CINV1 – Alkaline/neutral invertase CINV1, Arabidopsis thaliana

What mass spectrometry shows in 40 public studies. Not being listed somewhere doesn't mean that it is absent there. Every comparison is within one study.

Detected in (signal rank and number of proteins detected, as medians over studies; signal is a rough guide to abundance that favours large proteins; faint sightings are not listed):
root  #820 of 5700 (6 studies, 720 to 1700)
leaf epidermis (Arabidopsis thaliana with Fusarium graminearum)  #700 of 3600 (1 study)
leaf epidermis  #710 of 3700 (1 study)
cell suspension culture  #1000 of 4800 (1 study)
whole plant  #1300 of 4800 (4 studies, 460 to 3600)
embryo  #1000 of 1900 (1 study)
seedling  #1500 of 4200 (12 studies, middle half 1200 to 1600)
shoot  #1600 of 4100 (4 studies, 1400 to 2800)
cultured cells  #1500 of 3500 (3 studies, 1000 to 1700)
mature pollen  #1600 of 3700 (1 study)
leaf  #1600 of 3000 (4 studies, 1300 to 2200)

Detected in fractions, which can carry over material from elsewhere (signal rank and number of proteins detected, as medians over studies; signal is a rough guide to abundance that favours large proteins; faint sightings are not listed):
cell suspension culture, soluble fraction  #660 of 6000 (1 study)
hypocotyl, cytosol  #490 of 2900 (1 study)
cotyledon, soluble fraction  #410 of 1800 (1 study)

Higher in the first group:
jasmonic acid vs control medium, in chromatin-enriched fraction of 5-day-old etiolated Arabidopsis thaliana al6 mutant seedling shoots: quantified only in al6 JA (n=3)
amiNAA10 knockdown vs wild type, in leaves of Arabidopsis thaliana: 1.5× (n=3)
pNHP1 line vs wild type, in leaves of 28-day-old Arabidopsis thaliana plants: 3.6× (n=3)
pNHP2 line vs wild type, in leaves of 28-day-old Arabidopsis thaliana plants: 3.3× (n=3)
bpg2 mutant with heterozygous uS10c deletion vs wild type, in 3-day-old Arabidopsis thaliana seedlings: 1.5× (n=3)
var1-1 mutant vs wild type, under cold stress at 12 °C, in whole Arabidopsis thaliana plants: 1.7× (n=3)
carbon starvation vs control with carbon, in Arabidopsis thaliana Col-0 plants: 1.7× (n=4)

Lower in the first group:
rof1 rof2 double mutant vs wild type, both at 22 °C, in rof1 rof2 double mutant Arabidopsis thaliana seedlings vs wild-type Arabidopsis thaliana seedlings: 2.4× (n=3)
rof1 rof2 double mutant vs wild type, both after heat acclimation at 37 °C, in rof1 rof2 double mutant Arabidopsis thaliana seedlings vs wild-type Arabidopsis thaliana seedlings: 2.5× (n=3)
light-grown vs dark-grown, in Arabidopsis thaliana cell suspension cultures: 1.9× (n=4)

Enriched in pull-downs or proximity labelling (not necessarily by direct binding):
AHA-labelled click enrichment vs no-AHA control, in click-enriched newly synthesized proteins from Arabidopsis thaliana seedlings: 2.5× (n=4)

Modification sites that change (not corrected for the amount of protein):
S11 phosphorylation (Q9LQF2): phosphate vs phosphate-starved, in Arabidopsis thaliana suspension cell cultures: 2.3× higher (n=4)
S39 phosphorylation (Q9LQF2): phosphate vs phosphate-starved, in Arabidopsis thaliana suspension cell cultures: 6.4× higher (n=4)
S39 phosphorylation (Q9LQF2): phosphite vs phosphate-starved, in Arabidopsis thaliana suspension cell cultures: 3.1× higher (n=3)
S44 phosphorylation (Q9LQF2): phosphate vs phosphate-starved, in Arabidopsis thaliana suspension cell cultures: 7× higher (n=4)
S44 phosphorylation (Q9LQF2): phosphite vs phosphate-starved, in Arabidopsis thaliana suspension cell cultures: 4.4× higher (n=3)
S46 phosphorylation (Q9LQF2): phosphate vs phosphate-starved, in Arabidopsis thaliana suspension cell cultures: 11× higher (n=4)
S46 phosphorylation (Q9LQF2): phosphite vs phosphate-starved, in Arabidopsis thaliana suspension cell cultures: 4.9× higher (n=3)
S49 phosphorylation (Q9LQF2): phosphate vs phosphate-starved, in Arabidopsis thaliana suspension cell cultures: 6.9× higher (n=4)
S49 phosphorylation (Q9LQF2): phosphite vs phosphate-starved, in Arabidopsis thaliana suspension cell cultures: 5.2× higher (n=3)
S66 phosphorylation (Q9LQF2): phosphate vs phosphate-starved, in Arabidopsis thaliana suspension cell cultures: 4.6× higher (n=4)
S66 phosphorylation (Q9LQF2): phosphite vs phosphate-starved, in Arabidopsis thaliana suspension cell cultures: 3× higher (n=3)
S73 phosphorylation (Q9LQF2): phosphate vs phosphate-starved, in Arabidopsis thaliana suspension cell cultures: 4.8× higher (n=4)
S73 phosphorylation (Q9LQF2): phosphite vs phosphate-starved, in Arabidopsis thaliana suspension cell cultures: 2.6× higher (n=3)
S74 phosphorylation (Q9LQF2): phosphate vs phosphate-starved, in Arabidopsis thaliana suspension cell cultures: 37× higher (n=4)
S74 phosphorylation (Q9LQF2): phosphite vs phosphate-starved, in Arabidopsis thaliana suspension cell cultures: 16× higher (n=3)
T50 phosphorylation (Q9LQF2): phosphate vs phosphate-starved, in Arabidopsis thaliana suspension cell cultures: quantified only in phosphate (n=4)
T70 phosphorylation (Q9LQF2): phosphate vs phosphate-starved, in Arabidopsis thaliana suspension cell cultures: 4.9× higher (n=4)
T70 phosphorylation (Q9LQF2): phosphite vs phosphate-starved, in Arabidopsis thaliana suspension cell cultures: 2.8× higher (n=3)